== CID6, Polyadenylate-binding protein-interacting protein 6 in Arabidopsis thaliana ==

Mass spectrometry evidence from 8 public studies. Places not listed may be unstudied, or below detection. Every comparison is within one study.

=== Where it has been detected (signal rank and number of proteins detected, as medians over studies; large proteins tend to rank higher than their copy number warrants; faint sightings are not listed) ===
mature pollen — #480 of 3700 (1 study)
root — #2500 of 6200 (2 studies, 2000 to 3100)
seedling — #3000 of 5600 (4 studies, 2000 to 3600)

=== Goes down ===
whole seedlings of Arabidopsis thaliana Col-0 grown 3 days in the dark; 72 h white light vs 0 h (etiolated): 1.5x (n=3)
Arabidopsis thaliana Col-0 plants; carbon starvation vs control with carbon: 1.7x (n=4)
Arabidopsis thaliana Col-0 plants; nitrogen starvation vs control with nitrogen: 1.8x (n=4)
Arabidopsis thaliana plants; nitrogen starvation vs control with nitrogen, in atg5 knockout: 1.9x (n=4)
Arabidopsis thaliana plants; nitrogen starvation vs control with nitrogen, in atg7 knockout: 1.9x (n=4)
Arabidopsis thaliana plants; nitrogen starvation vs control with nitrogen, in atg8 nine-gene mutant: 1.7x (n=4)